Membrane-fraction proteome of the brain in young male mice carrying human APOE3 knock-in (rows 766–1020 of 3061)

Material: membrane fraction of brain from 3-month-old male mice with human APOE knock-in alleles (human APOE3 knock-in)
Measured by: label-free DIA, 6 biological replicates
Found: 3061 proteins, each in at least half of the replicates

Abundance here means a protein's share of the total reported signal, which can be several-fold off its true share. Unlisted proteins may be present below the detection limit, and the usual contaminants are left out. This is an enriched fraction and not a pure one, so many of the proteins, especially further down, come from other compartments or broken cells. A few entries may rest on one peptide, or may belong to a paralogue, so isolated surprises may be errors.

| Rank | Gene | Description | Abundance (%) | Found in |
| --- | --- | --- | --- | --- |
| 766 | Abi1 | Abl interactor 1 | 0.02 | 6/6 |
| 767 | Flot2 | Flotillin-2 | 0.02 | 6/6 |
| 768 | Add3 | Gamma-adducin | 0.02 | 6/6 |
| 769 | Cct5 | T-complex protein 1 subunit epsilon | 0.02 | 6/6 |
| 770 | Ndrg3 | Protein NDRG3 | 0.02 | 6/6 |
| 771 | Comtd1 | Catechol O-methyltransferase domain-containing protein 1 | 0.02 | 6/6 |
| 772 | Ppp3cc | Serine/threonine-protein phosphatase 2B catalytic subunit gamma isoform | 0.02 | 6/6 |
| 773 | Arf6 | ADP-ribosylation factor 6 | 0.02 | 6/6 |
| 774 | Actg2 | Actin, gamma-enteric smooth muscle | 0.02 | 3/6 |
| 775 | Fam162a | Protein FAM162A | 0.02 | 6/6 |
| 776 | Uggt1 | UDP-glucose:glycoprotein glucosyltransferase 1 | 0.02 | 6/6 |
| 777 | Ran | GTP-binding nuclear protein Ran | 0.02 | 6/6 |
| 778 | Chchd6 | MICOS complex subunit Mic25 | 0.02 | 6/6 |
| 779 | Dpp10 | Inactive dipeptidyl peptidase 10 | 0.02 | 6/6 |
| 780 | Pabpc1 | Polyadenylate-binding protein 1 | 0.02 | 6/6 |
| 781 | Coro1c | Coronin-1C | 0.02 | 6/6 |
| 782 | Cspg5 | Chondroitin sulfate proteoglycan 5 | 0.02 | 6/6 |
| 783 | Hspa1a | Heat shock 70 kDa protein 1A | 0.02 | 6/6 |
| 784 | Pdap1 | 28 kDa heat- and acid-stable phosphoprotein | 0.02 | 6/6 |
| 785 | Park7 | Parkinson disease protein 7 homolog | 0.02 | 6/6 |
| 786 | Dmxl2 | DmX-like protein 2 | 0.02 | 6/6 |
| 787 | Mapk1 | Mitogen-activated protein kinase 1 | 0.02 | 6/6 |
| 788 | Grin2b | Glutamate receptor ionotropic, NMDA 2B | 0.019 | 6/6 |
| 789 | Rogdi | Protein rogdi homolog | 0.019 | 6/6 |
| 790 | Ank3 | Ankyrin-3 | 0.019 | 6/6 |
| 791 | Rhot1 | Mitochondrial Rho GTPase 1 | 0.019 | 6/6 |
| 792 | Gda | Guanine deaminase | 0.019 | 6/6 |
| 793 | Phyhip | Phytanoyl-CoA hydroxylase-interacting protein | 0.019 | 6/6 |
| 794 | Ndufb7 | NADH dehydrogenase [ubiquinone] 1 beta subcomplex subunit 7 | 0.019 | 6/6 |
| 795 | Slc38a3 | Sodium-coupled neutral amino acid transporter 3 | 0.019 | 6/6 |
| 796 | Ppfia3 | Liprin-alpha-3 | 0.019 | 6/6 |
| 797 | Gabrb2 | Gamma-aminobutyric acid receptor subunit beta-2 | 0.019 | 6/6 |
| 798 | Asap1 | Arf-GAP with SH3 domain, ANK repeat and PH domain-containing protein 1 | 0.019 | 6/6 |
| 799 | Gpd1 | Glycerol-3-phosphate dehydrogenase [NAD(+)], cytoplasmic | 0.019 | 6/6 |
| 800 | Rpl15 | Large ribosomal subunit protein eL15 | 0.019 | 6/6 |
| 801 | Decr1 | 2,4-dienoyl-CoA reductase [(3E)-enoyl-CoA-producing], mitochondrial | 0.019 | 6/6 |
| 802 | Rbm14 | RNA-binding protein 14 | 0.019 | 6/6 |
| 803 | Hyou1 | Hypoxia up-regulated protein 1 | 0.019 | 6/6 |
| 804 | Ablim2 | Actin-binding LIM protein 2 | 0.019 | 6/6 |
| 805 | Epb41l2 | Band 4.1-like protein 2 | 0.019 | 6/6 |
| 806 | Myh9 | Myosin-9 | 0.019 | 6/6 |
| 807 | Dnaja2 | DnaJ homolog subfamily A member 2 | 0.019 | 6/6 |
| 808 | Ilf3 | Interleukin enhancer-binding factor 3 | 0.019 | 6/6 |
| 809 | Hnrnpdl | Heterogeneous nuclear ribonucleoprotein D-like | 0.019 | 6/6 |
| 810 | Hkdc1 | Hexokinase HKDC1 | 0.019 | 6/6 |
| 811 | Atat1 | Alpha-tubulin N-acetyltransferase 1 | 0.019 | 6/6 |
| 812 | Gucy1b1 | Guanylate cyclase soluble subunit beta-1 | 0.019 | 6/6 |
| 813 | Aldh6a1 | Methylmalonate-semialdehyde/malonate-semialdehyde dehydrogenase [acylating], mitochondrial | 0.019 | 6/6 |
| 814 | Gria1 | Glutamate receptor 1 | 0.019 | 6/6 |
| 815 | Ewsr1 | RNA-binding protein EWS | 0.019 | 6/6 |
| 816 | Grm5 | Metabotropic glutamate receptor 5 | 0.019 | 6/6 |
| 817 | Etfdh | Electron transfer flavoprotein-ubiquinone oxidoreductase, mitochondrial | 0.019 | 6/6 |
| 818 | Vcan | Versican core protein | 0.019 | 6/6 |
| 819 | Rps4x | Small ribosomal subunit protein eS4 | 0.019 | 6/6 |
| 820 | Khsrp | Far upstream element-binding protein 2 | 0.019 | 6/6 |
| 821 | Ppp3cb | Serine/threonine-protein phosphatase 2B catalytic subunit beta isoform | 0.018 | 6/6 |
| 822 | Sdr39u1 | Epimerase family protein SDR39U1 | 0.018 | 6/6 |
| 823 | Psd3 | PH and SEC7 domain-containing protein 3 | 0.018 | 6/6 |
| 824 | Ncan | Neurocan core protein | 0.018 | 6/6 |
| 825 | Gphn | Gephyrin | 0.018 | 6/6 |
| 826 | Scamp1 | Secretory carrier-associated membrane protein 1 | 0.018 | 6/6 |
| 827 | Actn2 | Alpha-actinin-2 | 0.018 | 6/6 |
| 828 | Ddx3x | ATP-dependent RNA helicase DDX3X | 0.018 | 6/6 |
| 829 | Tpm2 | Tropomyosin beta chain | 0.018 | 3/6 |
| 830 | Vma21 | Vacuolar ATPase assembly integral membrane protein Vma21 | 0.018 | 6/6 |
| 831 | Cap1 | Adenylyl cyclase-associated protein 1 | 0.018 | 6/6 |
| 832 | Gsn | Gelsolin | 0.018 | 6/6 |
| 833 | Cenpv | Centromere protein V | 0.018 | 6/6 |
| 834 | Rida | 2-iminobutanoate/2-iminopropanoate deaminase | 0.018 | 6/6 |
| 835 | Dgkb | Diacylglycerol kinase beta | 0.018 | 6/6 |
| 836 | Rps8 | Small ribosomal subunit protein eS8 | 0.018 | 6/6 |
| 837 | Rpl13a | Large ribosomal subunit protein uL13 | 0.018 | 6/6 |
| 838 | Lmnb2 | Lamin-B2 | 0.018 | 6/6 |
| 839 | Caskin1 | Caskin-1 | 0.018 | 6/6 |
| 840 | Shank3 | SH3 and multiple ankyrin repeat domains protein 3 | 0.018 | 6/6 |
| 841 | Stx7 | Syntaxin-7 | 0.018 | 6/6 |
| 842 | Septin9 | Septin-9 | 0.018 | 6/6 |
| 843 | Slc25a27 | Mitochondrial uncoupling protein 4 | 0.018 | 6/6 |
| 844 | Dbi | Acyl-CoA-binding protein | 0.018 | 6/6 |
| 845 | Syne1 | Nesprin-1 | 0.018 | 6/6 |
| 846 | Slc4a10 | Sodium-driven chloride bicarbonate exchanger | 0.018 | 6/6 |
| 847 | Fbxo2 | F-box only protein 2 | 0.018 | 6/6 |
| 848 | Cyrib | CYFIP-related Rac1 interactor B | 0.018 | 6/6 |
| 849 | Cd200 | OX-2 membrane glycoprotein | 0.018 | 6/6 |
| 850 | Abhd12 | Lysophosphatidylserine lipase ABHD12 | 0.018 | 6/6 |
| 851 | Cadps | Calcium-dependent secretion activator 1 | 0.018 | 6/6 |
| 852 | Sacm1l | Phosphatidylinositol-3-phosphatase SAC1 | 0.018 | 6/6 |
| 853 | Nlgn3 | Neuroligin-3 | 0.018 | 6/6 |
| 854 | Cmtr2 | Cap-specific mRNA (nucleoside-2'-O-)-methyltransferase 2 | 0.018 | 5/6 |
| 855 | Rplp0 | Large ribosomal subunit protein uL10 | 0.018 | 6/6 |
| 856 | Gria3 | Glutamate receptor 3 | 0.018 | 6/6 |
| 857 | Rab37 | Ras-related protein Rab-37 | 0.018 | 3/6 |
| 858 | Snrpa1 | U2 small nuclear ribonucleoprotein A' | 0.017 | 6/6 |
| 859 | Ddost | Dolichyl-diphosphooligosaccharide--protein glycosyltransferase 48 kDa subunit | 0.017 | 6/6 |
| 860 | Ptprs | Receptor-type tyrosine-protein phosphatase S | 0.017 | 6/6 |
| 861 | Scn2a | Sodium channel protein type 2 subunit alpha | 0.017 | 6/6 |
| 862 | Ehd3 | EH domain-containing protein 3 | 0.017 | 6/6 |
| 863 | Slc17a6 | Vesicular glutamate transporter 2 | 0.017 | 6/6 |
| 864 | Coro1b | Coronin-1B | 0.017 | 6/6 |
| 865 | Enpp6 | Glycerophosphocholine cholinephosphodiesterase ENPP6 | 0.017 | 6/6 |
| 866 | Mpc2 | Mitochondrial pyruvate carrier 2 | 0.017 | 6/6 |
| 867 | Mtx2 | Metaxin-2 | 0.017 | 6/6 |
| 868 | Cyld | Ubiquitin carboxyl-terminal hydrolase CYLD | 0.017 | 6/6 |
| 869 | Ganab | Neutral alpha-glucosidase AB | 0.017 | 6/6 |
| 870 | Pygm | Glycogen phosphorylase, muscle form | 0.017 | 6/6 |
| 871 | Snx1 | Sorting nexin-1 | 0.017 | 6/6 |
| 872 | Lingo1 | Leucine-rich repeat and immunoglobulin-like domain-containing nogo receptor-interacting protein 1 | 0.017 | 6/6 |
| 873 | Cox7c | Cytochrome c oxidase subunit 7C, mitochondrial | 0.017 | 6/6 |
| 874 | Abi2 | Abl interactor 2 | 0.017 | 6/6 |
| 875 | Lap3 | Cytosol aminopeptidase | 0.017 | 6/6 |
| 876 | Wasf1 | Actin-binding protein WASF1 | 0.017 | 6/6 |
| 877 | Cct6a | T-complex protein 1 subunit zeta | 0.017 | 6/6 |
| 878 | Gabra1 | Gamma-aminobutyric acid receptor subunit alpha-1 | 0.017 | 6/6 |
| 879 | Anxa7 | Annexin A7 | 0.017 | 6/6 |
| 880 | Pfn1 | Profilin-1 | 0.017 | 6/6 |
| 881 | Cds2 | Phosphatidate cytidylyltransferase 2 | 0.017 | 6/6 |
| 882 | Cd82 | CD82 antigen | 0.017 | 6/6 |
| 883 | Snrpe | Small nuclear ribonucleoprotein E | 0.017 | 4/6 |
| 884 | Pdxk | Pyridoxal kinase | 0.017 | 6/6 |
| 885 | P4hb | Protein disulfide-isomerase | 0.017 | 6/6 |
| 886 | Ube2v2 | Ubiquitin-conjugating enzyme E2 variant 2 | 0.017 | 6/6 |
| 887 | Septin2 | Septin-2 | 0.017 | 6/6 |
| 888 | Acaa1a | 3-ketoacyl-CoA thiolase A, peroxisomal | 0.017 | 6/6 |
| 889 | Hibadh | 3-hydroxyisobutyrate dehydrogenase, mitochondrial | 0.017 | 6/6 |
| 890 | Arfgap1 | ADP-ribosylation factor GTPase-activating protein 1 | 0.017 | 6/6 |
| 891 | Dst | Dystonin | 0.017 | 6/6 |
| 892 | Lrrc59 | Leucine-rich repeat-containing protein 59 | 0.017 | 6/6 |
| 893 | Echs1 | Enoyl-CoA hydratase, mitochondrial | 0.017 | 6/6 |
| 894 | Pgm1 | Phosphoglucomutase-1 | 0.017 | 6/6 |
| 895 | Syt7 | Synaptotagmin-7 | 0.017 | 6/6 |
| 896 | Nceh1 | Neutral cholesterol ester hydrolase 1 | 0.017 | 6/6 |
| 897 | Acsl1 | Long-chain-fatty-acid--CoA ligase 1 | 0.017 | 6/6 |
| 898 | Gpc1 | Glypican-1 | 0.017 | 6/6 |
| 899 | Ppp1cb | Serine/threonine-protein phosphatase PP1-beta catalytic subunit | 0.017 | 6/6 |
| 900 | Cacna2d2 | Voltage-dependent calcium channel subunit alpha-2/delta-2 | 0.016 | 6/6 |
| 901 | Timm50 | Mitochondrial import inner membrane translocase subunit TIM50 | 0.016 | 6/6 |
| 902 | Cntn2 | Contactin-2 | 0.016 | 6/6 |
| 903 | Snrnp70 | U1 small nuclear ribonucleoprotein 70 kDa | 0.016 | 6/6 |
| 904 | Syt12 | Synaptotagmin-12 | 0.016 | 6/6 |
| 905 | Dctn1 | Dynactin subunit 1 | 0.016 | 6/6 |
| 906 | Lamc1 | Laminin subunit gamma-1 | 0.016 | 6/6 |
| 907 | Lamb2 | Laminin subunit beta-2 | 0.016 | 6/6 |
| 908 | Slc6a9 | Sodium- and chloride-dependent glycine transporter 1 | 0.016 | 6/6 |
| 909 | Rps26 | Small ribosomal subunit protein eS26 | 0.016 | 6/6 |
| 910 | Clasp2 | CLIP-associating protein 2 | 0.016 | 6/6 |
| 911 | Hnrnph1 | Heterogeneous nuclear ribonucleoprotein H | 0.016 | 6/6 |
| 912 | Bphl | Serine hydrolase BPHL | 0.016 | 6/6 |
| 913 | Nrcam | Neuronal cell adhesion molecule | 0.016 | 6/6 |
| 914 | Amacr | Alpha-methylacyl-CoA racemase | 0.016 | 3/6 |
| 915 | Dync1li1 | Cytoplasmic dynein 1 light intermediate chain 1 | 0.016 | 6/6 |
| 916 | Col4a2 | Collagen alpha-2(IV) chain | 0.016 | 6/6 |
| 917 | Pak1 | Serine/threonine-protein kinase PAK 1 | 0.016 | 6/6 |
| 918 | Kcnj10 | ATP-sensitive inward rectifier potassium channel 10 | 0.016 | 6/6 |
| 919 | Ddx1 | ATP-dependent RNA helicase DDX1 | 0.016 | 6/6 |
| 920 | Skt | Sickle tail protein | 0.016 | 6/6 |
| 921 | Dtna | Dystrobrevin alpha | 0.016 | 6/6 |
| 922 | Crym | Ketimine reductase mu-crystallin | 0.016 | 6/6 |
| 923 | Snrpd2 | Small nuclear ribonucleoprotein Sm D2 | 0.016 | 6/6 |
| 924 | Cldn11 | Claudin-11 | 0.016 | 6/6 |
| 925 | Tuba8 | Tubulin alpha-8 chain | 0.016 | 6/6 |
| 926 | Ckap5 | Cytoskeleton-associated protein 5 | 0.016 | 6/6 |
| 927 | Mpc1 | Mitochondrial pyruvate carrier 1 | 0.016 | 6/6 |
| 928 | Prrt1 | Proline-rich transmembrane protein 1 | 0.016 | 6/6 |
| 929 | Ppp1r21 | Protein phosphatase 1 regulatory subunit 21 | 0.016 | 6/6 |
| 930 | Wdr7 | WD repeat-containing protein 7 | 0.016 | 6/6 |
| 931 | Acaa2 | 3-ketoacyl-CoA thiolase, mitochondrial | 0.016 | 6/6 |
| 932 | Glo1 | Lactoylglutathione lyase | 0.016 | 6/6 |
| 933 | Stoml2 | Stomatin-like protein 2, mitochondrial | 0.016 | 6/6 |
| 934 | Prkaca | cAMP-dependent protein kinase catalytic subunit alpha | 0.016 | 6/6 |
| 935 | Sh3glb2 | Endophilin-B2 | 0.016 | 6/6 |
| 936 | Asrgl1 | Isoaspartyl peptidase/L-asparaginase | 0.016 | 6/6 |
| 937 | Dnajc11 | DnaJ homolog subfamily C member 11 | 0.016 | 6/6 |
| 938 | Rpl24 | Large ribosomal subunit protein eL24 | 0.016 | 6/6 |
| 939 | Rpl32 | Large ribosomal subunit protein eL32 | 0.016 | 6/6 |
| 940 | Hsd17b4 | Peroxisomal multifunctional enzyme type 2 | 0.016 | 6/6 |
| 941 | Nup133 | Nuclear pore complex protein Nup133 | 0.016 | 6/6 |
| 942 | Tln1 | Talin-1 | 0.016 | 6/6 |
| 943 | Rpl17 | Large ribosomal subunit protein uL22 | 0.016 | 6/6 |
| 944 | Rmdn3 | Regulator of microtubule dynamics protein 3 | 0.016 | 6/6 |
| 945 | Tollip | Toll-interacting protein | 0.016 | 6/6 |
| 946 | Mtdh | Protein LYRIC | 0.015 | 6/6 |
| 947 | Mff | Mitochondrial fission factor | 0.015 | 6/6 |
| 948 | Sec22b | Vesicle-trafficking protein SEC22b | 0.015 | 6/6 |
| 949 | Strip1 | Striatin-interacting protein 1 | 0.015 | 6/6 |
| 950 | Dync1i1 | Cytoplasmic dynein 1 intermediate chain 1 | 0.015 | 6/6 |
| 951 | Gabrg2 | Gamma-aminobutyric acid receptor subunit gamma-2 | 0.015 | 6/6 |
| 952 | Fundc2 | FUN14 domain-containing protein 2 | 0.015 | 6/6 |
| 953 | Gnb5 | Guanine nucleotide-binding protein subunit beta-5 | 0.015 | 6/6 |
| 954 | Numbl | Numb-like protein | 0.015 | 6/6 |
| 955 | Mgll | Monoglyceride lipase | 0.015 | 6/6 |
| 956 | Ddah1 | N(G),N(G)-dimethylarginine dimethylaminohydrolase 1 | 0.015 | 6/6 |
| 957 | Por | NADPH--cytochrome P450 reductase | 0.015 | 6/6 |
| 958 | Wfs1 | Wolframin | 0.015 | 6/6 |
| 959 | Cmas | N-acylneuraminate cytidylyltransferase | 0.015 | 6/6 |
| 960 | Gabbr2 | Gamma-aminobutyric acid type B receptor subunit 2 | 0.015 | 6/6 |
| 961 | Pld3 | 5'-3' exonuclease PLD3 | 0.015 | 6/6 |
| 962 | Pycr2 | Pyrroline-5-carboxylate reductase 2 | 0.015 | 6/6 |
| 963 | Actr3b | Actin-related protein 3B | 0.015 | 6/6 |
| 964 | S100a13 | Protein S100-A13 | 0.015 | 6/6 |
| 965 | Pals2 | Protein PALS2 | 0.015 | 6/6 |
| 966 | Otub1 | Ubiquitin thioesterase OTUB1 | 0.015 | 6/6 |
| 967 | Iars2 | Isoleucine--tRNA ligase, mitochondrial | 0.015 | 6/6 |
| 968 | Slc25a18 | Mitochondrial glutamate carrier 2 | 0.015 | 6/6 |
| 969 | Pacs1 | Phosphofurin acidic cluster sorting protein 1 | 0.015 | 6/6 |
| 970 | Pdk3 | [Pyruvate dehydrogenase (acetyl-transferring)] kinase isozyme 3, mitochondrial | 0.015 | 6/6 |
| 971 | Apool | MICOS complex subunit Mic27 | 0.015 | 6/6 |
| 972 | Ndufa3 | NADH dehydrogenase [ubiquinone] 1 alpha subcomplex subunit 3 | 0.015 | 6/6 |
| 973 | Kcnc3 | Voltage-gated potassium channel KCNC3 | 0.015 | 6/6 |
| 974 | Erlin2 | Erlin-2 | 0.015 | 6/6 |
| 975 | Lrrc57 | Leucine-rich repeat-containing protein 57 | 0.015 | 6/6 |
| 976 | Tubal3 | Tubulin alpha chain-like 3 | 0.015 | 6/6 |
| 977 | Jam3 | Junctional adhesion molecule C | 0.015 | 6/6 |
| 978 | Cct7 | T-complex protein 1 subunit eta | 0.015 | 6/6 |
| 979 | Pdcd6 | Programmed cell death protein 6 | 0.015 | 6/6 |
| 980 | Vps26b | Vacuolar protein sorting-associated protein 26B | 0.015 | 6/6 |
| 981 | Pex5l | PEX5-related protein | 0.015 | 6/6 |
| 982 | Exog | Nuclease EXOG, mitochondrial | 0.015 | 6/6 |
| 983 | Sh3glb1 | Endophilin-B1 | 0.015 | 6/6 |
| 984 | Slc1a6 | Excitatory amino acid transporter 4 | 0.015 | 6/6 |
| 985 | Rpn2 | Dolichyl-diphosphooligosaccharide--protein glycosyltransferase subunit 2 | 0.015 | 6/6 |
| 986 | Ak4 | Adenylate kinase 4, mitochondrial | 0.015 | 6/6 |
| 987 | Opa3 | Optic atrophy 3 protein homolog | 0.015 | 6/6 |
| 988 | Olfm1 | Noelin | 0.015 | 6/6 |
| 989 | Ppp2r2a | Serine/threonine-protein phosphatase 2A 55 kDa regulatory subunit B alpha isoform | 0.015 | 6/6 |
| 990 | Lxn | Latexin | 0.015 | 6/6 |
| 991 | Ctnna1 | Catenin alpha-1 | 0.015 | 6/6 |
| 992 | Ppp1cc | Serine/threonine-protein phosphatase PP1-gamma catalytic subunit | 0.015 | 6/6 |
| 993 | Erp29 | Endoplasmic reticulum resident protein 29 | 0.015 | 6/6 |
| 994 | Unc13a | Protein unc-13 homolog A | 0.015 | 6/6 |
| 995 | Oxr1 | Oxidation resistance protein 1 | 0.014 | 6/6 |
| 996 | Rpl9 | Large ribosomal subunit protein uL6 | 0.014 | 6/6 |
| 997 | Pde2a | cGMP-dependent 3',5'-cyclic phosphodiesterase | 0.014 | 6/6 |
| 998 | Cacng8 | Voltage-dependent calcium channel gamma-8 subunit | 0.014 | 6/6 |
| 999 | Pi4ka | Phosphatidylinositol 4-kinase alpha | 0.014 | 6/6 |
| 1000 | Dlgap1 | Disks large-associated protein 1 | 0.014 | 6/6 |
| 1001 | Rtcb | RNA-splicing ligase RtcB homolog | 0.014 | 6/6 |
| 1002 | Pck2 | Phosphoenolpyruvate carboxykinase [GTP], mitochondrial | 0.014 | 6/6 |
| 1003 | Ilf2 | Interleukin enhancer-binding factor 2 | 0.014 | 6/6 |
| 1004 | Gpx4 | Phospholipid hydroperoxide glutathione peroxidase GPX4 | 0.014 | 6/6 |
| 1005 | Rpl23 | Large ribosomal subunit protein uL14 | 0.014 | 6/6 |
| 1006 | Cap2 | Adenylyl cyclase-associated protein 2 | 0.014 | 6/6 |
| 1007 | Sh3bgrl2 | SH3 domain-binding glutamic acid-rich-like protein 2 | 0.014 | 6/6 |
| 1008 | Ttc7b | Tetratricopeptide repeat protein 7B | 0.014 | 6/6 |
| 1009 | Hint2 | Adenosine 5'-monophosphoramidase HINT2 | 0.014 | 6/6 |
| 1010 | Timm13 | Mitochondrial import inner membrane translocase subunit Tim13 | 0.014 | 6/6 |
| 1011 | Cyth2 | Cytohesin-2 | 0.014 | 6/6 |
| 1012 | Atp2a1 | Sarcoplasmic/endoplasmic reticulum calcium ATPase 1 | 0.014 | 6/6 |
| 1013 | Gpr37 | Prosaposin receptor GPR37 | 0.014 | 6/6 |
| 1014 | Ncs1 | Neuronal calcium sensor 1 | 0.014 | 6/6 |
| 1015 | Srsf5 | Serine/arginine-rich splicing factor 5 | 0.014 | 6/6 |
| 1016 | Eps15l1 | Epidermal growth factor receptor substrate 15-like 1 | 0.014 | 6/6 |
| 1017 | Atp6v1g1 | V-type proton ATPase subunit G 1 | 0.014 | 6/6 |
| 1018 | Prkar2a | cAMP-dependent protein kinase type II-alpha regulatory subunit | 0.014 | 6/6 |
| 1019 | Shank2 | SH3 and multiple ankyrin repeat domains protein 2 | 0.014 | 6/6 |
| 1020 | Them4 | Acyl-coenzyme A thioesterase THEM4 | 0.014 | 6/6 |